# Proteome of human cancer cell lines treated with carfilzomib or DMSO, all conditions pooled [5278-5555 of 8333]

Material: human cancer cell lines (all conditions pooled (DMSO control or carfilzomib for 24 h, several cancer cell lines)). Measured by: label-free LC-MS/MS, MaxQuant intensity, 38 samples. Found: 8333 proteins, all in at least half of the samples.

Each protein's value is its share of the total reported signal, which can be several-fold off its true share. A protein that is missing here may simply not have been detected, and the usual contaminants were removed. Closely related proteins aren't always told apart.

* CTU2 (Cytoplasmic tRNA 2-thiolation protein 2) — 8.5 ppm
* GPRIN3 (G protein-regulated inducer of neurite outgrowth 3) — 8.5 ppm, detected in 22 of 38
* MED4 (Mediator of RNA polymerase II transcription subunit 4) — 8.5 ppm
* B3GALT6 (Beta-1,3-galactosyltransferase 6) — 8.5 ppm
* SETD1A (Histone-lysine N-methyltransferase SETD1A) — 8.5 ppm
* CCDC71L (Coiled-coil domain-containing protein 71L) — 8.5 ppm, detected in 37 of 38
* DCAF6 (DDB1- and CUL4-associated factor 6) — 8.5 ppm
* COMMD8 (COMM domain-containing protein 8) — 8.5 ppm
* CAMK1D (Calcium/calmodulin-dependent protein kinase type 1D) — 8.5 ppm, detected in 37 of 38
* FSAF1 (40S small subunit processome assembly factor 1) — 8.5 ppm
* IAH1 (Isoamyl acetate-hydrolyzing esterase 1 homolog) — 8.5 ppm
* TSR2 (Pre-rRNA-processing protein TSR2 homolog) — 8.5 ppm
* BORCS6 (BLOC-1-related complex subunit 6) — 8.5 ppm
* GRIA4 (Glutamate receptor 4) — 8.5 ppm
* PLEK (Pleckstrin) — 8.5 ppm, detected in 33 of 38
* TMCC3 (Transmembrane and coiled-coil domain protein 3) — 8.4 ppm, detected in 37 of 38
* MED13 (Mediator of RNA polymerase II transcription subunit 13) — 8.4 ppm
* CALCOCO1 (Calcium-binding and coiled-coil domain-containing protein 1) — 8.4 ppm
* NCOA3 (Nuclear receptor coactivator 3) — 8.4 ppm
* BBX (HMG box transcription factor BBX) — 8.4 ppm, detected in 37 of 38
* JMJD4 (2-oxoglutarate and iron-dependent oxygenase JMJD4) — 8.4 ppm
* NKTR (NK-tumor recognition protein) — 8.4 ppm
* PCGF2 (Polycomb group RING finger protein 2) — 8.4 ppm
* RSRC2 (Arginine/serine-rich coiled-coil protein 2) — 8.4 ppm
* VMA12 (Vacuolar ATPase assembly protein VMA12) — 8.4 ppm
* DNASE2 (Deoxyribonuclease-2-alpha) — 8.4 ppm
* MADD (MAP kinase-activating death domain protein) — 8.4 ppm
* H7C1Q1 (Cytosolic arginine sensor for mTORC1 subunit 1) — 8.3 ppm
* TECPR1 (Tectonin beta-propeller repeat-containing protein 1) — 8.3 ppm
* MAX (Protein max) — 8.3 ppm
* TRPM4 (Transient receptor potential cation channel subfamily M member 4) — 8.3 ppm
* AGO1 (Protein argonaute-1) — 8.3 ppm
* RNF121 (E3 ubiquitin ligase RNF121) — 8.3 ppm
* BNIP2 (BCL2/adenovirus E1B 19 kDa protein-interacting protein 2) — 8.3 ppm, detected in 36 of 38
* ARHGEF10 (Rho guanine nucleotide exchange factor 10) — 8.3 ppm, detected in 37 of 38
* PERP (p53 apoptosis effector related to PMP-22) — 8.3 ppm, detected in 28 of 38
* TVP23B/TVP23C (Golgi apparatus membrane protein TVP23 homolog B) — 8.3 ppm
* FAM107B (Protein FAM107B) — 8.3 ppm, detected in 36 of 38
* ZNF592 (Zinc finger protein 592) — 8.3 ppm
* ITM2B (Integral membrane protein 2B) — 8.3 ppm, detected in 36 of 38
* NFKBIL1 (NF-kappa-B inhibitor-like protein 1) — 8.3 ppm
* TRAPPC13 (Trafficking protein particle complex subunit 13) — 8.3 ppm
* FAM111A (Serine protease FAM111A) — 8.3 ppm
* SMAP2 (Stromal membrane-associated protein 2) — 8.3 ppm, detected in 37 of 38
* BTN2A1 (Butyrophilin subfamily 2 member A1) — 8.3 ppm, detected in 37 of 38
* TMEM192 (Transmembrane protein 192) — 8.3 ppm
* POLR1D (DNA-directed RNA polymerases I and III subunit RPAC2) — 8.2 ppm
* GPX7 (Glutathione peroxidase 7) — 8.2 ppm, detected in 27 of 38
* KAT8 (Histone acetyltransferase KAT8) — 8.2 ppm, detected in 37 of 38
* SYCE1 (Synaptonemal complex central element protein 1) — 8.2 ppm, detected in 37 of 38
* ABHD6 (Monoacylglycerol lipase ABHD6) — 8.2 ppm
* PHKA1 (Phosphorylase b kinase regulatory subunit alpha, skeletal muscle isoform) — 8.2 ppm
* DHRS13 (Dehydrogenase/reductase SDR family member 13) — 8.2 ppm
* PIP4K2A (Phosphatidylinositol 5-phosphate 4-kinase type-2 alpha) — 8.2 ppm
* CXXC1 (CXXC-type zinc finger protein 1) — 8.2 ppm
* DCUN1D3 (DCN1-like protein 3) — 8.2 ppm
* SPART (Spartin) — 8.2 ppm
* SIPA1 (Signal-induced proliferation-associated protein 1) — 8.2 ppm
* FAM98C (Protein FAM98C) — 8.2 ppm
* CUTC (Copper homeostasis protein cutC homolog) — 8.2 ppm
* WDR45 (WD repeat domain phosphoinositide-interacting protein 4) — 8.2 ppm, detected in 37 of 38
* PEX6 (Peroxisomal ATPase PEX6) — 8.2 ppm
* DDI2 (Protein DDI1 homolog 2) — 8.2 ppm
* ARHGAP10 (Rho GTPase-activating protein 10) — 8.2 ppm
* NUDT12 (NAD-capped RNA hydrolase NUDT12) — 8.2 ppm, detected in 35 of 38
* SGF29 (SAGA-associated factor 29) — 8.1 ppm
* RLN1/RLN2 (Prorelaxin H1) — 8.1 ppm, detected in 32 of 38
* MRC2 (C-type mannose receptor 2) — 8.1 ppm, detected in 33 of 38
* EIF4ENIF1 (Eukaryotic translation initiation factor 4E transporter) — 8.1 ppm
* STEAP1 (STEAP1 protein) — 8.1 ppm, detected in 37 of 38
* SRXN1 (Sulfiredoxin-1) — 8.1 ppm
* CBR4 (3-oxoacyl-[acyl-carrier-protein] reductase) — 8.1 ppm
* TANC1 (Protein TANC1) — 8.1 ppm, detected in 37 of 38
* C1GALT1 (Glycoprotein-N-acetylgalactosamine 3-beta-galactosyltransferase 1) — 8.1 ppm
* ABCG2 (Broad substrate specificity ATP-binding cassette transporter ABCG2) — 8.1 ppm
* ELP6 (Elongator complex protein 6) — 8.1 ppm
* HJURP (Holliday junction recognition protein) — 8.1 ppm
* LPXN (Leupaxin) — 8.1 ppm
* COA6 (Cytochrome c oxidase assembly factor 6 homolog) — 8.1 ppm
* BRD3 (Bromodomain-containing protein 3) — 8.1 ppm
* BIN1 (Myc box-dependent-interacting protein 1) — 8.1 ppm, detected in 36 of 38
* TMEM115 (Transmembrane protein 115) — 8 ppm, detected in 37 of 38
* AIM1L — 8 ppm, detected in 36 of 38
* SBF2 (Myotubularin-related protein 13) — 8 ppm
* MAU2 (MAU2 chromatid cohesion factor homolog) — 8 ppm
* ARHGEF5 (Rho guanine nucleotide exchange factor 5) — 8 ppm
* TMEM62 (Transmembrane protein 62) — 8 ppm
* AGAP2 (Arf-GAP with GTPase, ANK repeat and PH domain-containing protein 2) — 8 ppm, detected in 34 of 38
* PIP4P2 (Type 2 phosphatidylinositol 4,5-bisphosphate 4-phosphatase) — 8 ppm
* LONP2 (Lon protease homolog 2, peroxisomal) — 8 ppm
* FCSK (L-fucose kinase) — 8 ppm
* MAP3K4 (Mitogen-activated protein kinase kinase kinase 4) — 8 ppm
* PALS1 (Protein PALS1) — 8 ppm
* RASSF5 (Ras association domain-containing protein 5) — 8 ppm
* PIGW (Glucosaminyl-phosphatidylinositol-acyltransferase PIGW) — 8 ppm
* MFSD12 (Major facilitator superfamily domain-containing protein 12) — 8 ppm
* PLPP6 (Polyisoprenoid diphosphate/phosphate phosphohydrolase PLPP6) — 8 ppm
* NDOR1 (NADPH-dependent diflavin oxidoreductase 1) — 8 ppm, detected in 37 of 38
* SLFN5 (Schlafen family member 5) — 8 ppm, detected in 37 of 38
* SLC67A1 (Solute carrier family 67 member A1) — 8 ppm
* NEU3 (Sialidase-3) — 8 ppm, detected in 37 of 38
* ENGASE (Cytosolic endo-beta-N-acetylglucosaminidase) — 8 ppm
* HAUS2 (HAUS augmin-like complex subunit 2) — 8 ppm
* VMA22 (Vacuolar ATPase assembly protein VMA22) — 7.9 ppm, detected in 37 of 38
* RHOF (Rho-related GTP-binding protein RhoF) — 7.9 ppm, detected in 36 of 38
* LYRM2 (LYR motif-containing protein 2) — 7.9 ppm
* DHX40 (Probable ATP-dependent RNA helicase DHX40) — 7.9 ppm
* CERS5 (Ceramide synthase 5) — 7.9 ppm
* ZFYVE1 (Zinc finger FYVE domain-containing protein 1) — 7.9 ppm, detected in 37 of 38
* MKLN1 (Muskelin) — 7.9 ppm
* DYRK1B (Dual specificity tyrosine-phosphorylation-regulated kinase 1B) — 7.9 ppm, detected in 37 of 38
* NADK (NAD kinase) — 7.9 ppm, detected in 37 of 38
* SZT2 (KICSTOR complex protein SZT2) — 7.9 ppm
* ITPRIP (Inositol 1,4,5-trisphosphate receptor-interacting protein) — 7.9 ppm
* GRPEL2 (GrpE protein homolog 2, mitochondrial) — 7.9 ppm
* RAB24 (Ras-related protein Rab-24) — 7.9 ppm
* MOSPD2 (Motile sperm domain-containing protein 2) — 7.9 ppm
* PARS2 (Probable proline--tRNA ligase, mitochondrial) — 7.9 ppm
* MALSU1 (Mitochondrial assembly of ribosomal large subunit protein 1) — 7.9 ppm
* PTP4A2 (Protein tyrosine phosphatase type IVA 2) — 7.8 ppm
* NFAT5 (Nuclear factor of activated T-cells 5) — 7.8 ppm, detected in 34 of 38
* HABP2 (Factor VII-activating protease) — 7.8 ppm, detected in 37 of 38
* NCOA6 (Nuclear receptor coactivator 6) — 7.8 ppm, detected in 34 of 38
* SLC25A16 (Solute carrier family 25 member 16) — 7.8 ppm
* RPP25L (Ribonuclease P protein subunit p25-like protein) — 7.8 ppm
* UHRF2 (E3 ubiquitin-protein ligase UHRF2) — 7.8 ppm
* ZBTB11 (Zinc finger and BTB domain-containing protein 11) — 7.8 ppm
* POLR2D (DNA-directed RNA polymerase II subunit RPB4) — 7.8 ppm
* COQ3 (Ubiquinone biosynthesis O-methyltransferase, mitochondrial) — 7.8 ppm
* STX3 (Syntaxin-3) — 7.8 ppm
* CADPS2 (Calcium-dependent secretion activator 2) — 7.8 ppm, detected in 34 of 38
* MAPKAPK3 (MAP kinase-activated protein kinase 3) — 7.8 ppm
* C2CD2L (Phospholipid transfer protein C2CD2L) — 7.8 ppm
* PRMT7 (Protein arginine N-methyltransferase 7) — 7.8 ppm
* HABP4 (Intracellular hyaluronan-binding protein 4) — 7.8 ppm, detected in 37 of 38
* PIGB (GPI alpha-1,2-mannosyltransferase 3) — 7.8 ppm, detected in 37 of 38
* PLIN2 (Perilipin-2) — 7.8 ppm, detected in 33 of 38
* MCRIP2 (MAPK regulated corepressor interacting protein 2) — 7.7 ppm
* DENND2B (DENN domain-containing protein 2B) — 7.7 ppm
* GIT2 (ARF GTPase-activating protein GIT2) — 7.7 ppm
* BCL10 (B-cell lymphoma/leukemia 10) — 7.7 ppm
* COMMD1 (COMM domain-containing protein 1) — 7.7 ppm
* ENOSF1 (Mitochondrial enolase superfamily member 1) — 7.7 ppm
* CDK17 (Cyclin-dependent kinase 17) — 7.7 ppm
* CD40 (Tumor necrosis factor receptor superfamily member 5) — 7.7 ppm, detected in 34 of 38
* RCE1 (CAAX prenyl protease 2) — 7.7 ppm
* LCP2 (Lymphocyte cytosolic protein 2) — 7.7 ppm, detected in 37 of 38
* MAP2K4 (Dual specificity mitogen-activated protein kinase kinase 4) — 7.7 ppm
* H2AC21 (Histone H2A type 2-B) — 7.7 ppm, detected in 34 of 38
* BECN1 (Beclin-1) — 7.7 ppm
* PTCD2 (Pentatricopeptide repeat-containing protein 2, mitochondrial) — 7.7 ppm
* KCTD3 (BTB/POZ domain-containing protein KCTD3) — 7.7 ppm
* B4GALT7 (Beta-1,4-galactosyltransferase 7) — 7.7 ppm
* FOSL2 (Fos-related antigen 2) — 7.7 ppm, detected in 35 of 38
* EPDR1 (Mammalian ependymin-related protein 1) — 7.6 ppm
* LRRC57 (Leucine-rich repeat-containing protein 57) — 7.6 ppm
* GON7 (EKC/KEOPS complex subunit GON7) — 7.6 ppm, detected in 36 of 38
* DLGAP4 (Disks large-associated protein 4) — 7.6 ppm
* SGSH (N-sulphoglucosamine sulphohydrolase) — 7.6 ppm
* SERPINB9 (Serpin B9) — 7.6 ppm, detected in 37 of 38
* FCHO1 (F-BAR domain only protein 1) — 7.6 ppm, detected in 30 of 38
* PTPN7 (Tyrosine-protein phosphatase non-receptor type 7) — 7.6 ppm, detected in 27 of 38
* MLST8 (Target of rapamycin complex subunit LST8) — 7.6 ppm
* FPGS (Folylpolyglutamate synthase, mitochondrial) — 7.6 ppm
* GXYLT1 (Glucoside xylosyltransferase 1) — 7.6 ppm
* CLN5 (Bis(monoacylglycero)phosphate synthase CLN5) — 7.6 ppm
* ZDHHC18 (Palmitoyltransferase ZDHHC18) — 7.6 ppm
* SLC35A2 (UDP-galactose translocator) — 7.6 ppm
* TRAPPC9 (Trafficking protein particle complex subunit 9) — 7.6 ppm
* SKP2 (S-phase kinase-associated protein 2) — 7.6 ppm
* CDCA2 (Cell division cycle-associated protein 2) — 7.6 ppm
* TRAPPC2L (Trafficking protein particle complex subunit 2-like protein) — 7.6 ppm
* TAF8 (Transcription initiation factor TFIID subunit 8) — 7.6 ppm
* RAD17 (Cell cycle checkpoint protein RAD17) — 7.6 ppm
* RBL2 (Retinoblastoma-like protein 2) — 7.5 ppm, detected in 35 of 38
* MITD1 (MIT domain-containing protein 1) — 7.5 ppm
* SAPCD2 (Suppressor APC domain-containing protein 2) — 7.5 ppm
* SMIM20 (Small integral membrane protein 20) — 7.5 ppm
* RSAD1 (Radical S-adenosyl methionine domain-containing protein 1, mitochondrial) — 7.5 ppm
* SLC43A3 (Equilibrative nucleobase transporter 1) — 7.5 ppm, detected in 27 of 38
* SH2B1 (SH2B adapter protein 1) — 7.5 ppm
* ING5 (Inhibitor of growth protein 5) — 7.5 ppm
* RFK (Riboflavin kinase) — 7.5 ppm
* NAB2 (NGFI-A-binding protein 2) — 7.5 ppm, detected in 37 of 38
* AP5Z1 (AP-5 complex subunit zeta-1) — 7.5 ppm
* MAPKAP1 (Target of rapamycin complex 2 subunit MAPKAP1) — 7.5 ppm
* PPP1R14A (Protein phosphatase 1 regulatory subunit 14A) — 7.5 ppm, detected in 35 of 38
* CIAO3 (Cytosolic iron-sulfur assembly component 3) — 7.5 ppm
* RPRD1A (Regulation of nuclear pre-mRNA domain-containing protein 1A) — 7.5 ppm
* CCDC127 (Coiled-coil domain-containing protein 127) — 7.5 ppm, detected in 37 of 38
* NAT1 (Arylamine N-acetyltransferase 1) — 7.5 ppm, detected in 32 of 38
* GFER (FAD-linked sulfhydryl oxidase ALR) — 7.5 ppm, detected in 36 of 38
* NME4 (Nucleoside diphosphate kinase, mitochondrial) — 7.5 ppm, detected in 37 of 38
* DDX43 (Probable ATP-dependent RNA helicase DDX43) — 7.5 ppm, detected in 36 of 38
* TGS1 (Trimethylguanosine synthase) — 7.5 ppm
* UBE3B (Ubiquitin-protein ligase E3B) — 7.4 ppm
* TSR3 (18S rRNA aminocarboxypropyltransferase) — 7.4 ppm
* RBM45 (RNA-binding protein 45) — 7.4 ppm
* NCOA7 (Nuclear receptor coactivator 7) — 7.4 ppm
* EAPP (E2F-associated phosphoprotein) — 7.4 ppm
* HERC5 (E3 ISG15--protein ligase HERC5) — 7.4 ppm, detected in 36 of 38
* ZNF644 (Zinc finger protein 644) — 7.4 ppm, detected in 36 of 38
* RALBP1 (RalA-binding protein 1) — 7.4 ppm
* TRAF3IP3 (TRAF3-interacting JNK-activating modulator) — 7.4 ppm, detected in 37 of 38
* RAB4B (Ras-related protein Rab-4B) — 7.4 ppm
* P3H3 (Prolyl 3-hydroxylase 3) — 7.4 ppm, detected in 36 of 38
* ALAD (Delta-aminolevulinic acid dehydratase) — 7.4 ppm, detected in 35 of 38
* PTEN (Phosphatidylinositol 3,4,5-trisphosphate 3-phosphatase and dual-specificity protein phosphatase PTEN) — 7.4 ppm, detected in 34 of 38
* BIN3 (Bridging integrator 3) — 7.4 ppm, detected in 31 of 38
* KCT2 (Keratinocyte-associated transmembrane protein 2) — 7.4 ppm
* ZNF318 (Zinc finger protein 318) — 7.4 ppm, detected in 34 of 38
* COL12A1 (Collagen alpha-1(XII) chain) — 7.4 ppm, detected in 37 of 38
* DYNLT3 (Dynein light chain Tctex-type 3) — 7.4 ppm
* METTL5 (rRNA N(6)-adenosine-methyltransferase METTL5) — 7.4 ppm
* MTMR14 (Phosphatidylinositol-3,5-bisphosphate 3-phosphatase MTMR14) — 7.4 ppm
* PLEKHA7 (Pleckstrin homology domain-containing family A member 7) — 7.4 ppm, detected in 37 of 38
* RNF169 (E3 ubiquitin-protein ligase RNF169) — 7.3 ppm
* RAD51 (DNA repair protein RAD51 homolog 1) — 7.3 ppm
* CEP192 (Centrosomal protein of 192 kDa) — 7.3 ppm, detected in 35 of 38
* NDUFAF6 (NADH dehydrogenase (ubiquinone) complex I, assembly factor 6) — 7.3 ppm
* MAL2 (Protein MAL2) — 7.3 ppm, detected in 29 of 38
* PTPRB (Receptor-type tyrosine-protein phosphatase beta) — 7.3 ppm
* TPRN (Taperin) — 7.3 ppm
* SHARPIN (Sharpin) — 7.3 ppm
* SGO2 (Shugoshin 2) — 7.3 ppm, detected in 36 of 38
* DNAJC30 (DnaJ homolog subfamily C member 30, mitochondrial) — 7.3 ppm
* MROH1 (Maestro heat-like repeat-containing protein family member 1) — 7.3 ppm
* SUOX (Sulfite oxidase, mitochondrial) — 7.3 ppm, detected in 34 of 38
* SLC25A33 (Solute carrier family 25 member 33) — 7.3 ppm
* TMEM87B (Transmembrane protein 87B) — 7.3 ppm
* RANBP9 (Ran-binding protein 9) — 7.3 ppm, detected in 37 of 38
* OXNAD1 (Oxidoreductase NAD-binding domain-containing protein 1) — 7.3 ppm
* PRPF18 (Pre-mRNA-splicing factor 18) — 7.3 ppm
* RAB29 (Ras-related protein Rab-7L1) — 7.3 ppm
* IL18 (Interleukin-18) — 7.3 ppm, detected in 27 of 38
* RNASEH1 (Ribonuclease H1) — 7.3 ppm
* LYST (Lysosomal-trafficking regulator) — 7.3 ppm
* CISD3 (CDGSH iron-sulfur domain-containing protein 3, mitochondrial) — 7.2 ppm
* FBXO28 (F-box only protein 28) — 7.2 ppm
* CTSL (Procathepsin L) — 7.2 ppm, detected in 31 of 38
* C2CD3 (C2 domain-containing protein 3) — 7.2 ppm, detected in 35 of 38
* SMIM7 (Small integral membrane protein 7) — 7.2 ppm
* CDCA5 (Sororin) — 7.2 ppm
* DNAJB4 (DnaJ homolog subfamily B member 4) — 7.2 ppm, detected in 37 of 38
* CHUK (Inhibitor of nuclear factor kappa-B kinase subunit alpha) — 7.2 ppm
* SACS (Sacsin) — 7.2 ppm
* RPL26L1 (Ribosomal protein uL24-like) — 7.2 ppm
* MUC16 (Mucin-16) — 7.2 ppm, detected in 36 of 38
* IKZF1 (DNA-binding protein Ikaros) — 7.2 ppm, detected in 28 of 38
* KDM5A (Lysine-specific demethylase 5A) — 7.2 ppm
* PTTG1IP (Pituitary tumor-transforming gene 1 protein-interacting protein) — 7.2 ppm
* SYNJ1 (Synaptojanin-1) — 7.2 ppm
* SLC7A2 (Cationic amino acid transporter 2) — 7.2 ppm, detected in 37 of 38
* CENPM (Centromere protein M) — 7.2 ppm
* EXD2 (Exonuclease 3'-5' domain-containing protein 2) — 7.2 ppm
* CYB561A3 (Lysosomal membrane ascorbate-dependent ferrireductase CYB561A3) — 7.2 ppm, detected in 37 of 38
* ZDHHC17 (Palmitoyltransferase ZDHHC17) — 7.2 ppm
* LOXL4 (Lysyl oxidase homolog 4) — 7.2 ppm, detected in 31 of 38
* ARHGAP20 (Rho GTPase-activating protein 20) — 7.2 ppm
* CDC42BPG (Serine/threonine-protein kinase MRCK gamma) — 7.2 ppm, detected in 34 of 38
* CDK19 (Cyclin-dependent kinase 19) — 7.1 ppm
* CHD7 (Chromodomain-helicase-DNA-binding protein 7) — 7.1 ppm
* TOP3B (DNA topoisomerase 3-beta-1) — 7.1 ppm
* LRRC14 (Leucine-rich repeat-containing protein 14) — 7.1 ppm
* DDX11 (ATP-dependent DNA helicase DDX11) — 7.1 ppm
* SLC25A25 (Mitochondrial adenyl nucleotide antiporter SLC25A25) — 7.1 ppm
* MTMR6 (Phosphatidylinositol-3,5-bisphosphate 3-phosphatase MTMR6) — 7.1 ppm
* SGTB (Small glutamine-rich tetratricopeptide repeat-containing protein beta) — 7.1 ppm, detected in 34 of 38
* MASTL (Serine/threonine-protein kinase greatwall) — 7.1 ppm
* INO80 (Chromatin-remodeling ATPase INO80) — 7.1 ppm
* ABI2 (Abl interactor 2) — 7.1 ppm, detected in 31 of 38
* TP53 (Cellular tumor antigen p53) — 7.1 ppm, detected in 36 of 38
* TYK2 (Non-receptor tyrosine-protein kinase TYK2) — 7.1 ppm
* UBAC1 (Ubiquitin-associated domain-containing protein 1) — 7.1 ppm
* TBPL1 (TATA box-binding protein-like 1) — 7.1 ppm
* PXMP2 (Peroxisomal membrane protein 2) — 7.1 ppm
* CEP131 (Centrosomal protein of 131 kDa) — 7.1 ppm
* EMSY (BRCA2-interacting transcriptional repressor EMSY) — 7 ppm